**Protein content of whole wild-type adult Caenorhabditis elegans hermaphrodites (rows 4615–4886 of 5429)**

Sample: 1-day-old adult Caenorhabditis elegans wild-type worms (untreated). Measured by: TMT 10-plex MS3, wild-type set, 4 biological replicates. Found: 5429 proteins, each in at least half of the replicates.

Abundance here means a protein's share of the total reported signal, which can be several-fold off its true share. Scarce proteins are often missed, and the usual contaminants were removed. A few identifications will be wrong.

4615. lpl-1 LiPoate Ligase [G5EFZ7]; 21 ppm
4616. snpc-3.1 SNAPc (Small Nuclear RNA Activating Complex) homolog [O44168]; 21 ppm
4617. CELE_M01G12.9 Decapping nuclease [O62317]; 21 ppm
4618. C34H4.1 Amine oxidase [O45144]; 21 ppm
4619. coq-3 Ubiquinone biosynthesis O-methyltransferase, mitochondrial [O18235]; 21 ppm
4620. CELE_F31E8.5 DUF4091 domain-containing protein [Q19938]; 21 ppm
4621. dhhc-10 Palmitoyltransferase [Q21161]; 21 ppm
4622. htp-1 Him-Three Paralog [Q20305]; 21 ppm
4623. CELE_W09G3.7 Williams-Beuren syndrome chromosomal region 16 protein [G5EEZ1]; 21 ppm
4624. abhd-3.1 ABHydrolase Domain containing homolog [Q9U1Z6]; 21 ppm
4625. dpff-1 Zinc finger protein dpff-1 [Q09477]; 21 ppm
4626. psr-1 PhosphatidylSerine Receptor family [U4PBL8]; 21 ppm
4627. CELE_F13G3.7 SLC (SoLute Carrier) homolog [Q19422]; 21 ppm
4628. C49C8.5 Fibrinogen C-terminal domain-containing protein [Q18705]; 21 ppm
4629. CELE_VC5.2 Laminin EGF-like domain-containing protein [Q9TYU4]; 21 ppm
4630. egg-6 Leucine-rich repeat-containing protein egg-6 [P90920]; 21 ppm
4631. CELE_K07A1.4 TransThyretin-Related family domain [O01339]; 21 ppm
4632. hsp-16.2 Heat shock protein hsp-16.2 [P06582]; 21 ppm
4633. mrps-7 Small ribosomal subunit protein uS7m [Q95Q11]; 21 ppm
4634. unc-52 Uncharacterized protein [A0A1T5HUZ1]; 21 ppm
4635. C55A6.3 DeHydrogenases, Short chain [P90778]; 21 ppm
4636. F44E2.4 Uncharacterized protein F44E2.4 [P34434]; 20 ppm
4637. CELE_Y43F4B.10 Nucleus [Q8MPP5]; 20 ppm
4638. lmtr-2 Ragulator complex protein LAMTOR2 homolog [Q9N2U6]; 20 ppm
4639. mys-2 Histone acetyltransferase [A0A131MAV3]; 20 ppm
4640. otub-2 OTUBain deubiquitylating protease homolog [Q9N4T5]; 20 ppm
4641. CELE_Y73B3A.1 JmjC domain-containing protein [Q95XE2]; 20 ppm
4642. cdh-12 CaDHerin family [K8F801]; 20 ppm
4643. CELE_F21D5.6 Ribonuclease H2 subunit B wHTH domain-containing protein [Q19684]; 20 ppm
4644. epg-2 Ectopic P granules protein 2 [Q95XR4]; 20 ppm
4645. CELE_W02A11.1 tRNA (adenine(58)-N(1))-methyltransferase catalytic subunit TRMT61A [G5EGR8]; 20 ppm
4646. CELE_F56C9.8 Secreted protein [Q20866]; 20 ppm
4647. gpx-7 Glutathione peroxidase [A8WFK6]; 20 ppm
4648. cyb-1 G2/mitotic-specific cyclin-B1 [Q10653]; 20 ppm
4649. gfi-2 GEI-4 (Four) Interacting protein [Q95ZS1]; 20 ppm
4650. sfxn-1.5 Sideroflexin [Q22161]; 20 ppm
4651. ppfr-2 Protein Phosphatase Four Regulatory subunit [P91198]; 20 ppm
4652. emg-1 Ribosomal RNA small subunit methyltransferase nep-1 [Q9XX15]; 20 ppm
4653. mrpl-21 Mitochondrial Ribosomal Protein, Large [Q6A575]; 20 ppm
4654. CELE_Y34B4A.8 Rho-GAP domain-containing protein [C5NU64]; 20 ppm
4655. cyn-9 Peptidyl-prolyl cis-trans isomerase 9 [Q09637]; 20 ppm
4656. CELE_ZC449.8 Uncharacterized protein [G4SLU9]; 20 ppm
4657. edg-1 Protein edg-1 [Q17436]; 20 ppm
4658. tag-266 Cysteine-rich hydrophobic protein [Q23203]; 20 ppm
4659. pnk-1 PaNtothenate Kinase [H2KYP7]; 20 ppm
4660. sumv-1 Protein sumv-1 [P46582]; 20 ppm
4661. C01B10.6 EGF-like domain-containing protein [H2KYC9]; 20 ppm
4662. CELE_D1014.4 t-SNARE coiled-coil homology domain-containing protein [Q18922]; 20 ppm
4663. ptr-24 PaTched Related family [B6VQ56]; 20 ppm
4664. cdk-5 Cyclin-dependent-like kinase 5 [G5ECH7]; 20 ppm
4665. taf-11.2 TAF (TBP-associated transcription factor) family [Q21417]; 20 ppm, found in 3 of 4
4666. akir-1 Akirin [Q966L3]; 20 ppm
4667. C17B7.12 DUF19 domain-containing protein [Q9TXS4]; 20 ppm
4668. pars-2 Prolyl Amino-acyl tRNA Synthetase [O45869]; 20 ppm
4669. egl-21 Carboxypeptidase E [O17754]; 20 ppm
4670. C41G7.9 TspO/MBR family protein [B3WFW9]; 20 ppm
4671. let-526 ARID domain-containing protein [J7SA49]; 20 ppm
4672. arl-5 ADP-ribosylation factor-like protein 5 [P34212]; 20 ppm
4673. twk-42 TWiK family of potassium channels [O45891]; 20 ppm
4674. blos-1 Biogenesis of lysosome-related organelles complex 1 subunit 1 [Q22616]; 20 ppm
4675. C50F4.16 Uridine diphosphate glucose pyrophosphatase NUDT14 [Q95ZW9]; 20 ppm
4676. CELE_Y87G2A.1 Uncharacterized protein [Q9U1Q6]; 20 ppm
4677. ugt-45 UDP-GlucuronosylTransferase [Q965X5]; 20 ppm
4678. kup-1 Protein kup-1 [P34705]; 20 ppm
4679. spe-46 Integral membrane protein [Q9XW44]; 20 ppm
4680. ooc-5 Torsin-like protein [Q95NU5]; 20 ppm
4681. nars-2 Asparaginyl(N) Amino-acyl tRNA Synthetase [Q95PZ8]; 20 ppm
4682. wdfy-2 WD repeat and FYVE domain-containing protein 2 [Q18964]; 20 ppm
4683. psmd-9 Probable 26S proteasome non-ATPase regulatory subunit 9 [Q10920]; 20 ppm
4684. tps-1 Alpha,alpha-trehalose-phosphate synthase [UDP-forming] 1 [Q7YZT6]; 20 ppm
4685. R07E5.19 Vacuolar ATPase assembly integral membrane protein VMA21 homolog [A5JYQ9]; 19 ppm
4686. vti-1 VTI (Vesicle Transport through t-SNARE Interaction) homolog [O18230]; 19 ppm
4687. glna-2 Putative glutaminase 2 [Q19013]; 19 ppm
4688. CELE_JC8.7 Zinc finger, CCHC-type [O62291]; 19 ppm
4689. tat-1 Phospholipid-transporting ATPase tat-1 [Q9U280]; 19 ppm
4690. panl-3 PAN2-PAN3 deadenylation complex subunit PAN3 [P34653]; 19 ppm
4691. elks-1 Mammalian ELKS/CAST/ERC/Rab6 interacting protein homolog [O44490]; 19 ppm
4692. CELE_F28H1.4 MARVEL domain-containing protein [P83386]; 19 ppm
4693. add-1 Adducin-related protein 1 [Q9U9K0]; 19 ppm
4694. C23H3.5 Nucleolus and neural progenitor protein-like N-terminal domain-containing protein [P91078]; 19 ppm
4695. dnj-23 DNaJ domain (Prokaryotic heat shock protein) [Q22751]; 19 ppm
4696. CELE_ZK742.3 NADH:flavin oxidoreductase/NADH oxidase N-terminal domain-containing protein [Q23090]; 19 ppm
4697. aat-4 Amino Acid Transporter [Q7YXH5]; 19 ppm
4698. iars-2 Isoleucyl Amino-acyl tRNA Synthetase [E2JL04]; 19 ppm
4699. CELE_F19C6.4 Peptidase_M13 domain-containing protein [G5EC50]; 19 ppm
4700. ubl-5 Ubiquitin-like protein 5 [P91302]; 19 ppm
4701. tfbm-1 Dimethyladenosine transferase 1, mitochondrial [P91424]; 19 ppm
4702. CELE_F10D7.5 RING-type E3 ubiquitin transferase [Q7JP67]; 19 ppm
4703. mdt-11 Mediator of RNA polymerase II transcription subunit 11 [Q9BI74]; 19 ppm
4704. pqn-83 Prion-like-(Q/N-rich)-domain-bearing protein [Q9U2K1]; 19 ppm
4705. pept-2 Peptide transporter family 2 [Q17758]; 19 ppm
4706. C03A3.2 Transmembrane protein 104 homolog [Q17598]; 19 ppm
4707. CELE_Y48G10A.2 E3 ubiquitin-protein ligase UBR7 [Q9U284]; 19 ppm
4708. CELE_R11F4.3 Uncharacterized protein [Q21941]; 19 ppm
4709. sao-1 Suppressor of aph-1 [C6KRN1]; 19 ppm
4710. F35H12.5 Uncharacterized protein F35H12.5 [Q8WT51]; 19 ppm
4711. szy-4 Suppressor of ZYg-1 [Q18320]; 19 ppm
4712. CELE_E01A2.1 GCS light chain [A9CZN9]; 19 ppm
4713. apc-17 Anaphase Promoting Complex see also mat [Q17883]; 19 ppm
4714. CELE_M162.7 Domain of unknown function WSN domain-containing protein [H2L2I7]; 19 ppm
4715. age-1 Phosphatidylinositol 3-kinase age-1 [Q94125]; 19 ppm
4716. rei-2 Guanine nucleotide exchange factor rei-2 [Q21194]; 19 ppm
4717. C18H7.11 CUB_2 domain-containing protein [Q4R118]; 19 ppm
4718. tif-1A RNA polymerase I-specific transcription initiation factor tif-1A [P48322]; 19 ppm
4719. daf-36 Cholesterol 7-desaturase [Q17938]; 19 ppm
4720. CELE_K11G9.2 Carboxylic ester hydrolase [Q23009]; 19 ppm
4721. gpa-16 Guanine nucleotide-binding protein alpha-16 subunit [Q9N2V6]; 19 ppm
4722. atg-7 AuTophaGy (Yeast Atg homolog) [G5EBK4]; 19 ppm
4723. ssup-72 RNA polymerase II subunit A C-terminal domain phosphatase ssup-72 [Q22453]; 19 ppm
4724. vps-45 Related to yeast Vacuolar Protein Sorting factor [H2KYN0]; 19 ppm
4725. pks-1 PolyKetide Synthase [Q18559]; 19 ppm
4726. mdt-30 Glutamine/asparagine-rich protein mdt-30 [P34428]; 19 ppm
4727. samp-1 Transmembrane protein 201 homolog [Q22747]; 19 ppm
4728. CELE_F56B3.6 Receptor expression-enhancing protein [O45108]; 18 ppm
4729. ubc-19 UBiquitin Conjugating enzyme [Q9U1U4]; 18 ppm
4730. dct-9 Major sperm protein [O01778]; 18 ppm
4731. rol-3 Protein roller-3 [Q8I7I5]; 18 ppm
4732. ugt-29 UDP-GlucuronosylTransferase [H2L0C9]; 18 ppm
4733. dpy-27 Chromosome condensation protein dpy-27 [P48996]; 18 ppm
4734. vha-4 V-type proton ATPase 21 kDa proteolipid subunit c'' [G5EDB8]; 18 ppm
4735. CELE_F54D10.5 Uncharacterized protein [Q9TZ88]; 18 ppm
4736. CELE_Y43F4B.7 Amino acid transporter transmembrane domain-containing protein [O45936]; 18 ppm
4737. CELE_Y106G6D.5 Helicase ATP-binding domain-containing protein [A0A0K2WNK1]; 18 ppm
4738. CELE_F01D5.6 TPM domain-containing protein [Q9XVA8]; 18 ppm
4739. ggtb-1 Probable geranylgeranyl transferase type-2 subunit beta [P41992]; 18 ppm
4740. sulp-7 Anion transporter SULP-7d [G5EC30]; 18 ppm
4741. cnt-2 Arf-GAP with ANK repeat and PH domain-containing protein cnt-2 [Q9XX14]; 18 ppm
4742. puf-8 PUF (Pumilio/FBF) domain-containing [Q09487]; 18 ppm
4743. dip-2 Disco-Interacting Protein 2 homolog [A0A061AE68]; 18 ppm
4744. CELE_E04F6.8 Cuticle protein [Q19063]; 18 ppm
4745. C10G11.6 Verprolin-like [E5QCF3]; 18 ppm
4746. CELE_Y55F3AR.1 Cytochrome OXidase assembly protein [Q9N356]; 18 ppm
4747. unc-50 Protein unc-50 [Q10045]; 18 ppm
4748. CELE_M01H9.3 Expressed conserved protein [H2L0G8]; 18 ppm
4749. ech-3 Enoyl-CoA Hydratase [Q20376]; 18 ppm
4750. C27H6.9 Mitochondrial genome maintenance exonuclease 1 [A9QY30]; 18 ppm
4751. par-4 Serine/threonine-protein kinase par-4 [Q9GN62]; 18 ppm, found in 3 of 4
4752. clec-4 C-type LECtin [Q9NAK5]; 18 ppm
4753. rilp-1 RILP (Rab7-Interacting Lysosomal Protein) homolog [G5EFB9]; 18 ppm
4754. ced-6 Cell death protein 6 [O76337]; 18 ppm
4755. cnnm-2 Metal transporter cnnm-2 [Q9GYL2]; 18 ppm
4756. cwf-19L1 CWF19-like protein 1 homolog [O16216]; 18 ppm
4757. dyrb-1 Dynein light chain roadblock [Q22752]; 18 ppm, found in 3 of 4
4758. ZK632.11 Uncharacterized protein ZK632.11 [P34656]; 18 ppm
4759. CELE_F59C12.3 Uncharacterized protein [Q21036]; 18 ppm, found in 3 of 4
4760. rps-27A Ubiquitin-like protein 1-ribosomal protein eS31 fusion protein [P37165]; 18 ppm
4761. frg-1 Protein FRG1 homolog [O18282]; 18 ppm
4762. tim-1 Protein timeless homolog [G5EDN3]; 18 ppm
4763. dnj-28 DNaJ domain (Prokaryotic heat shock protein) [Q9N3E0]; 18 ppm
4764. CELE_Y53C12A.10 tRNA-uridine aminocarboxypropyltransferase 1 [B7WNB4]; 18 ppm
4765. wee-1.3 Membrane-associated tyrosine- and threonine-specific cdc2-inhibitory kinase wee-1.3 [O18209]; 18 ppm
4766. CELE_W07E11.1 glutamate synthase (NADH) [K8F7V7]; 18 ppm
4767. sup-36 SUPpressor [Q94207]; 18 ppm
4768. unc-76 UNC-76 [Q7JL62]; 17 ppm
4769. exc-7 RRM domain-containing protein [Q20084]; 17 ppm
4770. C06A6.2 MADF domain-containing protein [H2KYH8]; 17 ppm
4771. CELE_F07H5.10 Decapping nuclease [Q19174]; 17 ppm, found in 3 of 4
4772. mif-1 MIF (Macrophage migration Inhibitory Factor) related [Q9U228]; 17 ppm
4773. C28G1.6 RING-type domain-containing protein [Q8MQB4]; 17 ppm
4774. ost-1 SPARC [P34714]; 17 ppm, found in 3 of 4
4775. CELE_T28A8.4 SPK domain-containing protein [Q9XU05]; 17 ppm
4776. pud-4 Protein Up-regulated in Daf-2(Gf) [M1ZJ62]; 17 ppm
4777. drap-1 DRAP1 corepressor homolog [Q20237]; 17 ppm
4778. CELE_Y25C1A.7 Yip1 domain-containing protein [H2KY99]; 17 ppm
4779. eat-16 Regulator of G-protein signaling 7 [O17589]; 17 ppm
4780. adpr-1 ADiPose (Drosophila obesity gene) Related [Q4W5Q8]; 17 ppm
4781. rsef-1 Ras and EF-hand domain-containing protein homolog [Q22908]; 17 ppm
4782. C50B6.7 Alpha-amylase [P91982]; 17 ppm
4783. CELE_Y41C4A.9 Digestive organ expansion factor homolog [Q9U2I4]; 17 ppm
4784. C01B4.6 Aldose 1-epimerase [G5ECR6]; 17 ppm
4785. CELE_T25G3.1 DUF4604 domain-containing protein [Q22790]; 17 ppm
4786. duo-1 Deubiquitylating with USP/UBP and OTU domains [Q7JLI8]; 17 ppm
4787. C36F7.5 Uncharacterized protein [Q93351]; 17 ppm
4788. far-7 Fatty Acid/Retinol binding protein [Q9TZ51]; 17 ppm
4789. C49G7.3 ShKT domain-containing protein [O16226]; 17 ppm
4790. R06F6.8 Guanine nucleotide exchange factor subunit R06F6.8 [Q09417]; 17 ppm
4791. CELE_T12E12.3 Double-strand telomeric DNA-binding proteins 2 [Q22429]; 17 ppm
4792. CELE_F10G7.9 C3H1-type domain-containing protein [H2KZP9]; 17 ppm
4793. swd-2.2 Set1 WD40 repeat protein homolog [Q18403]; 17 ppm
4794. F44E2.3 Uncharacterized protein F44E2.3 [P34433]; 17 ppm
4795. C39E9.11 Proline-rich protein PRCC [Q18535]; 17 ppm
4796. rfip-1 Rab-11 Family Interacting-Protein [Q95ZS6]; 17 ppm
4797. pis-1 PIS (Pax-2, IA-1/6, Smad-2 interacting protein) homolog [Q9U370]; 17 ppm
4798. wrn-1 ATP-dependent helicase wrn-1 [Q19546]; 17 ppm
4799. CELE_T06D4.1 Type VI secretion system protein TssA [O16649]; 17 ppm
4800. cbs-2 Putative cystathionine beta-synthase cbs-2 [Q9N4K2]; 17 ppm
4801. tag-232 Phosphofurin acidic cluster sorting protein 2 [Q95QA3]; 17 ppm
4802. trpp-11 TRansport Protein Particle [A0A131MD37]; 17 ppm
4803. CELE_ZK899.2 Acyltransferase 3 domain-containing protein [Q23660]; 17 ppm, found in 3 of 4
4804. snt-1 Synaptotagmin-1 [P34693]; 17 ppm
4805. gst-12 Glutathione S-Transferase [Q93695]; 17 ppm
4806. CELE_Y51H7C.5 Fe2OG dioxygenase domain-containing protein [E0DBL0]; 17 ppm, found in 3 of 4
4807. atg-16.1 Autophagic-related protein 16.1 [Q19124]; 17 ppm
4808. CELE_F34D10.4 C2H2-type domain-containing protein [Q19994]; 17 ppm
4809. pgp-14 P-glycoprotein 14 [G5EG61]; 17 ppm
4810. CELE_F13B6.2 CUB_2 domain-containing protein [O44482]; 17 ppm
4811. gei-6 GEX Interacting protein [O16310]; 17 ppm
4812. mfn-1 Mitoferrin [Q23125]; 17 ppm
4813. CELE_R17.3 SMB domain-containing protein [O18003]; 17 ppm
4814. CELE_K09H9.2 Sister chromatid cohesion protein DCC1 [O44992]; 17 ppm
4815. CELE_Y92H12A.2 E3 ubiquitin-protein ligase [A0A061ACQ8]; 17 ppm
4816. rund-1 RUN Domain containing protein [Q22585]; 17 ppm
4817. atf-7 Transcription factor atf-7 [Q86MD3]; 16 ppm
4818. mrp-2 ABC-type glutathione-S-conjugate transporter [Q20943]; 16 ppm
4819. raga-1 RAs-related GTP-binding protein A [Q22743]; 16 ppm
4820. wht-7 WHiTe (Drosophila) related ABC transporter [H2L028]; 16 ppm
4821. asp-12 ASpartyl Protease [O01531]; 16 ppm
4822. fld-1 TLC domain-containing protein fld-1 [G5EF48]; 16 ppm
4823. C23H3.3 K Homology domain-containing protein [A9Z1L6]; 16 ppm
4824. eri-12 Enhanced RNAI (RNA interference) [Q17415]; 16 ppm
4825. cec-6 C.Elegans Chromodomain protein [Q22430]; 16 ppm
4826. fln-2 FiLamiN (Actin binding protein) homolog [D0VWL6]; 16 ppm
4827. arf-6 ADP-Ribosylation Factor related [Q9U2S4]; 16 ppm
4828. CELE_Y39B6A.30 Protein-tyrosine-phosphatase [Q8MYN1]; 16 ppm
4829. CELE_F56C11.6 Carboxylic ester hydrolase [Q86S38]; 16 ppm
4830. CELE_Y37D8A.21 RRM domain-containing protein [Q9XWV4]; 16 ppm
4831. CELE_R07E5.11 Intraflagellar transport protein 46 homolog [Q21822]; 16 ppm
4832. mex-3 Muscle EXcess [H2L067]; 16 ppm
4833. W09C3.4 Probable DNA-directed RNA polymerase III subunit RPC6 [P91529]; 16 ppm
4834. hpk-1 Homeodomain-interacting protein kinase 1 [Q8MQ70]; 16 ppm
4835. oig-2 One IG domain [Q9XWM1]; 16 ppm
4836. pac-1 Uncharacterized protein [H1ZUV8]; 16 ppm
4837. pqn-41 Polyglutamine-repeat protein pqn-41 [C7IVR4]; 16 ppm
4838. panl-2 PolyA-specific ribonuclease subunit panl-2 [P53015]; 16 ppm
4839. CELE_F53F8.4 Domain of unknown function DB domain-containing protein [O62261]; 16 ppm
4840. pash-1 PArtner of DroSHa (DRSH-1 interactor) [U4PRH5]; 16 ppm
4841. CELE_M28.8 Protein tweety homolog [Q21574]; 16 ppm
4842. CELE_K09G1.1 MARVEL domain-containing protein [Q9XVL1]; 16 ppm
4843. cpg-4 Chondroitin proteoglycan 4 [O16883]; 16 ppm
4844. C16C10.1 Uncharacterized mitochondrial carrier C16C10.1 [Q09461]; 16 ppm
4845. F37A4.4 Ankyrin repeat-containing protein F37A4.4 [P41882]; 16 ppm
4846. CELE_T01C3.3 RING-type domain-containing protein [Q22055]; 16 ppm
4847. CELE_ZK856.5 Metallophos domain-containing protein [Q23640]; 16 ppm
4848. CELE_Y45G5AM.7 Cilia- and flagella-associated protein 157 [Q95XJ5]; 16 ppm
4849. F13B12.4 Putative pyridoxal-phosphate dependent protein F13B12.4 [Q19374]; 16 ppm
4850. dpy-31 Zinc metalloproteinase dpy-31 [P98060]; 16 ppm
4851. rskn-1 Putative ribosomal protein S6 kinase alpha-1 [Q21734]; 16 ppm
4852. sbt-1 Seven B Two (Mammalian 7BT prohormone convertase chaperone) homolog [Q9XTY3]; 16 ppm
4853. C04E6.11 RAP domain-containing protein [O01470]; 16 ppm
4854. zfh-2 Zinc Finger and Homeobox [V6CLN5]; 16 ppm
4855. spg-20 SPG (Spastic paraplegia) [O44735]; 16 ppm
4856. lin-24 CABIT domain-containing protein [Q17410]; 16 ppm
4857. nit-1 NITrilase [Q23384]; 16 ppm, found in 3 of 4
4858. prx-1 PeRoXisome assembly factor [G5ED99]; 16 ppm
4859. C35E7.9 Major sperm protein [O61765]; 16 ppm
4860. B0464.9 Probable protein phosphatase methylesterase 1 [Q9BIB3]; 16 ppm
4861. F13B12.1 IWS1-like protein [Q19375]; 16 ppm
4862. Y67D2.5 N-acetyltransferase 9-like protein [Q9BKR0]; 16 ppm
4863. C50F4.6 Cold-shock protein [Q18742]; 16 ppm
4864. sdpn-1 SynDaPiN (Synaptic dynamin binding protein) homolog [Q6AHQ8]; 16 ppm
4865. C08B6.3 Glycosyltransferase family 92 protein [Q17815]; 16 ppm
4866. rgl-1 Ral guanine nucleotide dissociation stimulator-like 1 [Q19852]; 16 ppm
4867. kap-1 Kinesin-Associated Protein [H2KZP1]; 16 ppm
4868. trpp-1 TRansport Protein Particle [B1GRL5]; 16 ppm
4869. mes-4 Histone-lysine N-methyltransferase mes-4 [Q9NH52]; 16 ppm
4870. rnh-1.1 ribonuclease H [Q09633]; 16 ppm
4871. esyt-2 Extended SYnapTotagmin homolog [O76835]; 15 ppm
4872. rgr-1 Mediator of RNA polymerase II transcription subunit 14 [Q03570]; 15 ppm
4873. igdb-2 Ig-like and fibronectin type-III domain-containing protein 2 [O18023]; 15 ppm
4874. CELE_D1007.8 Nucleic acid-binding, OB-fold protein [Q9TXQ8]; 15 ppm
4875. sma-9 Transcription factor sma-9 [Q7JM44]; 15 ppm
4876. F09E5.8 Pyridoxal phosphate homeostasis protein [P52057]; 15 ppm
4877. cyp-33a1 CYtochrome P450 family [Q27470]; 15 ppm
4878. ced-4 Cell death protein 4 [P30429]; 15 ppm
4879. inpp-5K Inositol polyphosphate 5-phosphatase [P34370]; 15 ppm
4880. C01H6.4 Flavin-containing monooxygenase [Q17585]; 15 ppm
4881. F44E2.9 Uncharacterized protein F44E2.9 [Q9GQ63]; 15 ppm
4882. cit-1.1 Cyclin-T1.1 [P34425]; 15 ppm
4883. B0511.11 DEK_C domain-containing protein [O61823]; 15 ppm
4884. utx-1 UTX (Ubiquitously transcribed TPR on X) homolog [A0A131MBT2]; 15 ppm
4885. knl-1 Outer kinetochore KNL1 complex subunit knl-1 [P34278]; 15 ppm
4886. fcd-2 FANCD2 (Fanconi's anemia defect) ortholog [Q9U2H4]; 15 ppm